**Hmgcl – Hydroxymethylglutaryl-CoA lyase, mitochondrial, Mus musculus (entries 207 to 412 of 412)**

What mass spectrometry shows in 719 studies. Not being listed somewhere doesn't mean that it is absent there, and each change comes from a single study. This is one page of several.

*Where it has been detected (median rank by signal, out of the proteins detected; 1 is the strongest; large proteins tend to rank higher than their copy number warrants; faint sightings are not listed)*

- nucleus accumbens; no. 1300 of 1900 (3 studies, 910 to 1400)
- quadriceps muscle; no. 1700 of 3100 (3 studies, 1100 to 2100)
- cortical cultures (Mus musculus with Human alphaherpesvirus 1); no. 1900 of 4100 (1 study)
- spinal cord; no. 1700 of 3400 (4 studies, 1000 to 2400)
- triceps brachii muscle; no. 1300 of 2000 (1 study)
- cortical astrocytes; no. 2400 of 6500 (1 study)
- mesangial cells; no. 1800 of 3500 (1 study)
- cardiac outflow tract; no. 2400 of 6200 (1 study)
- B16-F10 cells; no. 2600 of 7400 (1 study)
- embryonic fibroblasts; no. 2400 of 5900 (22 studies, middle half 1900 to 2900)
- podocytes; no. 2300 of 5500 (2 studies, 1500 to 3000)
- synovial fluid cells; no. 1700 of 3100 (1 study)
- lens fiber cells; no. 1500 of 2300 (1 study)
- renal proximal tubule cells; no. 1400 of 2000 (1 study)
- mIMCD-3 cells; no. 2200 of 5100 (2 studies, 1400 to 3000)
- Paneth cells (Mus musculus with Salmonella enterica); no. 2100 of 4600 (1 study)
- MEF cells; no. 2300 of 5100 (1 study)
- Ba/F3 cells; no. 2400 of 5700 (1 study)
- Th2 cells; no. 2700 of 7200 (2 studies, 2100 to 3300)
- head; no. 2500 of 5800 (1 study)
- retinal progenitor cells; no. 2200 of 4700 (1 study)
- natural killer cells; no. 2200 of 4600 (2 studies, 2100 to 2300)
- full-grown oocytes; no. 2000 of 3800 (2 studies, 1900 to 2100)
- retina; no. 2200 of 4500 (9 studies, middle half 1600 to 2300)
- cortical cultures; no. 2100 of 4200 (1 study)
- embryonic stem cells; no. 2400 of 5300 (20 studies, middle half 2100 to 2500)
- sciatic nerve; no. 2700 of 6700 (4 studies, 1500 to 3700)
- somites; no. 2900 of 7500 (1 study)
- anterior presomitic mesoderm; no. 3000 of 7500 (1 study)
- pancreatic epithelial cells; no. 2500 of 5400 (1 study)
- paw skin; no. 2900 of 6900 (2 studies, 2600 to 3100)
- cortical thymic epithelial cells; no. 1900 of 2900 (1 study)
- cytotoxic T cells; no. 2900 of 6600 (5 studies, 2600 to 3400)
- lens; no. 2000 of 3200 (1 study)
- C2C12 cells; no. 2800 of 6100 (2 studies, 2500 to 3100)
- glomerular endothelial cells; no. 2300 of 4000 (1 study)
- NIH-3T3 cells; no. 2600 of 5300 (6 studies, 2500 to 2800)
- hippocampal CA pyramidal cell layer; no. 2200 of 3800 (1 study)
- ventral tegmental area; no. 2100 of 3200 (1 study)
- pancreatic cancer cells; no. 3100 of 7100 (1 study)
- embryo; no. 2700 of 5400 (2 studies, 2500 to 2900)
- posterior presomitic mesoderm; no. 3200 of 7400 (1 study)
- pericytes; no. 2600 of 5000 (1 study)
- kidney medullary cells; no. 2400 of 4200 (1 study)
- dorsal root ganglion; no. 3500 of 8800 (2 studies, 2400 to 4600)
- activated CD4+ T cells; no. 2600 of 4600 (2 studies, 2100 to 3100)
- spermatogonia; no. 3000 of 5900 (2 studies, 2100 to 3800)
- naive CD4+ T cells; no. 2300 of 3500 (2 studies, 2000 to 2500)
- bone marrow inflammatory monocytes; no. 3200 of 6700 (1 study)
- cortico-hippocampal neurons; no. 2400 of 3800 (1 study)
- oocytes; no. 2300 of 3700 (3 studies, 2300 to 3300)
- LM3 cells; no. 3000 of 5800 (1 study)
- NCU10K cells; no. 2400 of 3600 (1 study)
- Hepa 1-6 cells; no. 3200 of 6100 (2 studies, 2200 to 4100)
- lineage-negative bone marrow cells; no. 2600 of 4000 (1 study)
- spermatocytes; no. 3400 of 7000 (1 study)
- mast cells; no. 3400 of 6600 (1 study)
- MH22a cells; no. 3400 of 6300 (1 study)
- late 2-cell embryo; no. 3100 of 5200 (2 studies, 2600 to 3600)
- pancreatic cancer organoids; no. 3000 of 5100 (1 study)
- aorta; no. 3000 of 4800 (1 study)
- forebrain excitatory neurons; no. 3000 of 4700 (1 study)
- T-cell blasts; no. 2800 of 4100 (1 study)
- late 1-cell embryo; no. 3300 of 5200 (2 studies, 2900 to 3600)
- colon (Mus musculus with Citrobacter rodentium); no. 3100 of 4700 (1 study)
- cancer-associated fibroblasts; no. 3500 of 5500 (1 study)
- round spermatids; no. 3700 of 6100 (2 studies, 3400 to 4100)
- mammary xenograft tumor (Homo sapiens with Mus musculus); no. 5000 of 8100 (1 study)
- ML-1 cells; no. 4800 of 7000 (1 study)

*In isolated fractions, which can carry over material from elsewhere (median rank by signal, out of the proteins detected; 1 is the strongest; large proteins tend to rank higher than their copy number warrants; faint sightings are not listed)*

- liver, nuclear extract; no. 220 of 6500 (1 study)
- liver, mitochondria; no. 120 of 1600 (9 studies, middle half 110 to 120)
- liver, cytoplasm; no. 260 of 6600 (1 study)
- kidney, mitochondria; no. 160 of 1100 (2 studies, 150 to 170)
- kidney, nuclear extract; no. 410 of 7200 (1 study)
- liver, membranes; no. 330 of 3500 (1 study)
- primary hepatocytes, insoluble fraction; no. 270 of 2200 (1 study)
- bone marrow, membranes; no. 540 of 8500 (1 study)
- liver, extracellular matrix; no. 350 of 2800 (1 study)
- kidney tubular epithelial cells, mitochondria; no. 240 of 1400 (1 study)
- skeletal muscle, mitochondria; no. 240 of 1000 (1 study)
- heart, mitochondria; no. 280 of 1300 (6 studies, 200 to 490)
- kidney, extracted fraction; no. 420 of 2300 (1 study)
- brown adipose tissue, mitochondria; no. 310 of 1200 (5 studies, 240 to 460)
- brain, mitochondria; no. 510 of 3100 (1 study)
- brown adipocytes, mitochondria; no. 540 of 3200 (1 study)
- heart, membranes; no. 830 of 4900 (1 study)
- small intestinal epithelial cells, membranes; no. 1100 of 6400 (1 study)
- cerebellum, synaptic membranes; no. 790 of 3000 (1 study)
- intestinal organoids, mitochondria; no. 760 of 2700 (1 study)
- hepatic stellate cells, membranes; no. 920 of 3900 (1 study)
- inferior colliculus, synaptosome-enriched P2 fraction; no. 1000 of 4700 (1 study)
- heart left ventricle, soluble fraction; no. 1100 of 5500 (1 study)
- striatum, synaptosomes; no. 1400 of 7800 (1 study)
- cerebral cortex, synaptoneurosomes; no. 1400 of 8600 (1 study)
- cortical neuron soma, soma; no. 1200 of 5800 (1 study)
- brain, synaptic vesicles; no. 900 of 3100 (1 study)
- hippocampus, synaptosomes; no. 1100 of 4900 (4 studies, 390 to 1600)
- prefrontal cortex, synaptic membranes; no. 920 of 3100 (1 study)
- brain microvessels, microvascular fragments; no. 1600 of 9100 (1 study)
- GT1-7 cells, mitochondria; no. 980 of 3400 (1 study)
- brain, synaptoneurosomes; no. 1100 of 4300 (1 study)
- mesothelial cells, membranes; no. 1500 of 6000 (1 study)
- cerebral cortex, synaptosomes; no. 1500 of 6400 (2 studies, 1200 to 1800)

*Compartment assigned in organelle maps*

- mitochondrion; cortical neurons, primary neurons, liver, E14TG2a cells

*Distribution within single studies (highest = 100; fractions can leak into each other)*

- liver mitochondria 100, kidney mitochondria 47, heart mitochondria 14, brown adipose tissue mitochondria 10
- right ventricle 100, left ventricle 74, right atrium 54, left atrium 48
- liver 100, kidney 73, skeletal muscle 55, heart 51, down to cerebellum 35
- liver 100, kidney 67, brain 22
- kidney 100, lung 15, thymus 6, spleen 5
- blastocyst 100, morula 77, 8-cell embryo 63, 4-cell embryo 62, down to late 1-cell embryo 45
- skeletal muscle 100, muscle-tendon junction 96, tendon 48
- liver 100, kidney 67, brain 16
- kidney 100, liver 93, heart 74, large intestine 47, down to lung 14
- dorsal spinal cord 100, sciatic nerve 64, paw skin 63, dorsal root ganglion 37
- cerebellum 100, olfactory bulb 87, septum 57, striatum 54, down to tectum 48
- fractions of 4T1 cells: blebbisomes 100, 2800 g pellet 65, motile vesicles 55, large extracellular vesicles 19, down to small extracellular vesicles 5

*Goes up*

- blastocyst vs full-grown oocyte [blastocysts from C57BL/6J female x PWK/PhJ male mice, cultured in vitro from 8-cell embryos vs full-grown oocytes of C57BL/6J female mice]: 3.6× (n=2)
- Cstb knockout vs wild type [cerebellar synaptosomes of postnatal day 14 mice]: 2.1× (n=5)
- Beng50 vs untreated, wild-type cells [cultured mouse cells with wild-type ZNG1]: 2.2× (n=4)
- ZNG1 mutant vs wild type, both with Beng50 [cultured mouse cells with mutant ZNG1 vs cultured mouse cells with wild-type ZNG1]: 2.2× (n=4)
- CYLD-deficient vs wild-type, day 3 of reprogramming [mouse embryonic fibroblasts and early iPSC colonies during reprogramming with Yamanaka factors]: 2.4× (n=3)
- CYLD-deficient vs wild-type, day 4 of reprogramming [mouse embryonic fibroblasts and early iPSC colonies during reprogramming with Yamanaka factors]: 1.8× (n=3)
- 2i + LIF medium vs serum + LIF medium [46C mouse embryonic stem cells]: 1.7× (n=2)
- COX10 knockout vs wild type [gastrocnemius muscle of adult male mice]: 1.9× (n=3)
- Nrf2 knockout vs wild type [hippocampus of mice]: 2.4× (n=6)
- day 4 neutrophils vs day 0 progenitors, control cells [neutrophils differentiated from mouse Hoxb8 cells for 4 days vs mouse Hoxb8 cell-derived progenitors, before differentiation]: 1.8× (n=3)
- differentiated enterocyte-like state (Wnt inhibition with IWP-2) vs crypt-like state (Wnt stimulation with CHIR99021) [mini-gut organoids grown from mouse Lgr5+ intestinal stem cells in Matrigel]: 2.3× (n=3)
- differentiated (Wnt inhibition, IWP-2) vs crypt-like (Wnt stimulation, CHIR99021) [mini-gut organoids grown in Matrigel from mouse Lgr5+ intestinal stem cells]: 2.3× (n=3)
- 4 weeks vs 1 week of age [kidney of C57BL/6J mice]: 3.1× (n=10)
- IMT vs vehicle, both on a chow diet [liver tissue of adult male C57BL/6N mice on a chow diet]: 1.5× (n=3)
- bleomycin vs saline, in Vcan heterozygous mice [lung tissue of mice]: 4.1× (n=3)
- 4F mini-oocytes (day 21) vs in vivo fully grown oocytes [oocyte-like cells (mini-oocytes) induced in culture from mouse embryonic stem cells vs fully grown oocytes collected from ovaries of mice]: 2.5× (n=3)
- 8F mini-oocytes (day 21) vs in vivo fully grown oocytes [oocyte-like cells (mini-oocytes) induced in culture from mouse embryonic stem cells vs fully grown oocytes collected from ovaries of mice]: 2.7× (n=3)
- rd10 retinal degeneration vs wild type [retinas of young adult C57BL/6J mice raised in the dark until P28 then in cyclic light]: 1.5× (n=6)
- cold (5 °C) vs thermoneutral (30 °C), 3 weeks [subcutaneous white adipose tissue of male C57BL/6J mice]: 2× (n=5)
- NHWD870 (4 mg/kg, 3 weeks) vs untreated [testis of six-week-old male C57 mice]: 1.4× (n=3)

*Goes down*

- smooth muscle Srf knockout vs Cre-negative control [whole aorta of Srf-floxed mice treated with tamoxifen]: 1.6× (n=6)
- LPS + IL-4 stimulation vs naive [primary B cells from mouse lymph nodes, activated in culture]: 1.7× (n=3)
- activated vs naive [primary B cells from mouse lymph nodes]: 2.2× (n=3)
- LPS and IL-4 (24 h) vs naive [CD19+ B cells sorted from lymph nodes of adult C57BL/6 mice]: 1.8× (n=3)
- anti-CD40 (40 h) vs naive [B cells purified from lymph nodes of adult C57BL/6 mice]: 1.7× (n=3)
- anti-CD40 + IL-4 (40 h) vs naive [B cells purified from lymph nodes of adult C57BL/6 mice]: 2.9× (n=3)
- anti-IgM (40 h) vs naive [B cells purified from lymph nodes of adult C57BL/6 mice]: 2.4× (n=3)
- anti-IgM + anti-CD40 (40 h) vs naive [B cells purified from lymph nodes of adult C57BL/6 mice]: 2.4× (n=3); this study has 2 more such comparisons
- cold (6 °C) for 7 days vs thermoneutrality (30 °C) [crude mitochondrial fraction from brown adipose tissue of adult mice]: 1.6× (n=3)
- germline Ucp1 knockout vs wild type [brown adipose tissue of adult mice]: 1.3× (n=8)
- high-fat diet vs normal chow diet [interscapular brown adipose tissue of mice]: 1.5× (n=4)
- CD3/CD28 stimulation for 48 h vs not stimulated, Foxk1 knockout [CD8+ T cells from wild-type mice]: 1.8× (n=4)
- Usp30 knockout vs wild type, IL-2 maintained [in vitro activated cytotoxic T lymphocytes from mouse, maintained in IL-2]: 2.6× (n=4)
- Usp30 knockout vs wild type, both restimulated with anti-CD3 for 4.5 h [in vitro activated cytotoxic T lymphocytes from mouse, maintained in IL-2]: 2.7× (n=4)
- Usp30 knockout vs wild type, both restimulated with anti-CD3 for 4.5 h plus cycloheximide [in vitro activated cytotoxic T lymphocytes from mouse, maintained in IL-2]: 3.5× (n=4)
- 48 h of epiblast-like cell induction vs untreated [mouse embryonic stem cells (E14TG2a) differentiated towards epiblast-like cells]: 1.9× (n=4)
- 72 h of epiblast-like cell induction vs untreated [mouse embryonic stem cells (E14TG2a) differentiated towards epiblast-like cells]: 1.6× (n=4)
- serum/LIF steady state vs 2iL ground state [mouse E14Tg2a embryonic stem cells]: 2× (n=3)
- epiblast-like stem cells (72 h) vs 2iL ground state [mouse E14Tg2a embryonic stem cells]: 1.6× (n=3)
- 2iL to serum/LIF for 1 day vs 2iL [mouse E14Tg2a embryonic stem cells]: quantified only in 2iL ground state (n=3)
- 2iL to serum/LIF for 3 days vs 2iL [mouse E14Tg2a embryonic stem cells]: 1.9× (n=3)
- XO vs XX wild type [female 1.8 XX mouse embryonic stem cells]: 1.5× (n=6)
- epiblast-like cells (48 h differentiation) vs naive embryonic stem cells, both wild type [epiblast-like cells differentiated for 48 h from mouse J1 embryonic stem cells vs naive mouse J1 embryonic stem cells cultured in 2i/LIF]: 1.5× (n=3)
- 48 h vs 0 h [mouse embryonic stem cell-derived gastruloids]: 1.6× (n=3)
- Pam3CSK4 priming then transfected Kdo2-lipid A vs untreated [immortalized bone-marrow-derived macrophages from mice]: 1.6× (n=3)
- Pam3CSK4 priming then transfected lipid IVa vs untreated [immortalized bone-marrow-derived macrophages from mice]: 1.7× (n=3)
- LPS (24 h) vs untreated [immortalized mouse macrophages (wild type)]: 1.5× (n=3)
- wild-type Citrobacter rodentium infection vs uninfected [intestinal epithelial cells isolated from the colon of mice]: 1.4× (n=2)
- unilateral ureteral obstruction vs sham operation [kidney of adult mice]: 6.8× (n=5)
- Fbxl4 knockout vs wild type [liver of 1-year-old mice]: 1.8× (n=3)
- MYC-driven hepatocellular carcinoma (MYC on) vs normal liver (MYC off) [liver of LAP-tTA/tetO-MYC mice]: 3.3× (n=9)
- NRF1 knockout vs control [liver of adult C57BL/6 mice]: 1.8× (n=12)
- hepatocyte Tsc1 knockout vs wild type [livers of adult female mice after 24 h fasting]: 1.4× (n=4)
- hepatocyte Tsc1 knockout with RagA GTP vs wild type [livers of adult female mice after 24 h fasting]: 1.5× (n=4)
- postnatal day 5 vs day 2 [oocytes isolated from mouse ovaries]: 1.6× (n=6)
- Pkp2 conditional knockout vs control [right ventricle of mice]: 1.4× (n=5)
- high-fat diet, L-NAME and chronic hypoxia vs standard chow diet [right ventricle of adult mice]: 1.6× (n=4)

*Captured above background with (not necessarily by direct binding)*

- hydroxylamine-treated vs no-hydroxylamine control, LPS-stimulated cells [acyl-biotin exchange pull-downs from immortalized mouse bone marrow-derived macrophages]: 2.8× (n=3)
- BMAL1 pull-down vs IgG, nucleoplasmic fraction at ZT8 [pull-downs from nucleoplasmic fractions of livers of wild-type mice vs pull-downs from pooled nucleoplasmic and nucleolar fractions of livers of wild-type mice]: 2.1× (n=4)

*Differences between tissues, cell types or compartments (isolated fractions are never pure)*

- MoVes vs small EVs [extracellular vesicles from mouse 4T1 breast cancer cells]: 13× higher (n=3)
- MoVes vs large EVs [extracellular vesicles from mouse 4T1 breast cancer cells]: 2.5× higher (n=3)
- MDVs vs parental mitochondria, PINK1 wild-type [Mus musculus brain]: 3.4× higher (n=3)
- pericentric heterochromatin vs whole nuclei, brain [Mus musculus brain]: quantified only in brain nuclei (n=3)
- brain capillary fraction vs whole brain lysate [Mus musculus]: 1.7× higher (n=4)
- cerebellum vs hippocampus, males [Mus musculus synaptic membranes]: 2.4× higher (n=4)
- cerebellum vs frontal cortex [Mus musculus]: 1.7× higher (n=8)
- GFP-positive interneurons vs GFP-negative cells, both sham [Mus musculus]: 2.6× lower (n=6)
- distal vs proximal colon epithelium [Mus musculus]: 1.9× lower (n=4)
- dorsal spinal cord vs dorsal root ganglia [Mus musculus]: 2.8× higher (n=6)
- kidney vs brain [Mus musculus]: 3× higher (n=2)
- kidney vs brain [Mus musculus]: 4× higher (n=2)
- kidney vs liver, ZT4 [Mus musculus nuclear extract]: 2.1× lower (n=3)
- kidney vs liver, ZT10 [Mus musculus nuclear extract]: 2.7× lower (n=3)
- abscess vs cortex, 4 days post infection [Mus musculus]: 4.7× lower (n=3)
- left atrium vs left ventricle [heart tissue of mice]: 1.6× lower (n=3)
- liver vs heart [Mus musculus mitochondria]: 7.2× higher (n=5)
- lobule layer 8 vs lobule layer 1 [hepatocytes sorted by CD73 and E-cadherin from mouse liver]: 1.5× lower (n=5)
- liver vs kidney [Mus musculus]: 1.3× higher (n=4)
- liver vs brain [Mus musculus]: 4.5× higher (n=2)
- pericentric heterochromatin vs whole nuclei, liver [Mus musculus liver]: 150× lower (n=3)
- liver vs brain [Mus musculus]: 6× higher (n=2)
- lung vs kidney [Mus musculus]: 7.6× lower (n=3)
- lung vs liver, ZT7 [Mus musculus nuclear extract]: 8.5× lower (n=3)
- lung vs liver, ZT10 [Mus musculus nuclear extract]: 22× lower (n=3)
- pDC vs cDC1 [Mus musculus]: 2.5× higher (n=4)
- podocytes vs endothelial cells [Mus musculus]: 1.9× higher (n=5)
- right atrium vs right ventricle [heart tissue of mice]: 1.8× lower (n=3)
- epithelial cell-enriched fraction vs whole jejunum tissue [Mus musculus]: 1.6× higher (n=9)
- tendon vs central muscle [soleus muscle of mice, dissected into parts]: 1.8× lower (n=4)
- tendon vs muscle-tendon junction [soleus muscle of mice, dissected into parts]: 2× lower (n=4)